## Compounds identified in lavender flowers (Lavandula angustifolia)

Lavender flowers were extracted and analysed by liquid chromatography with tandem mass spectrometry as part of a food metabolomics survey. Compounds were identified by matching fragmentation spectra to public reference libraries, which covers few of the volatile terpenes that give lavender its scent.

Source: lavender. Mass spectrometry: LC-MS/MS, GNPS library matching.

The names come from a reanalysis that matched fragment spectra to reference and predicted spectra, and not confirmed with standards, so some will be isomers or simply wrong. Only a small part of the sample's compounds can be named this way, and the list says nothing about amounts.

12-Hydroxyjasmonic acid
Herniarin
Phenylalanine
Salvianolic acid B
Tryptophan
Tyrosine

Herniarin (7-methoxycoumarin) is a known coumarin of lavender. Salvianolic acid B is a caffeic acid ester typical of the mint family to which lavender belongs, and 12-hydroxyjasmonic acid is a metabolite of the plant hormone jasmonic acid.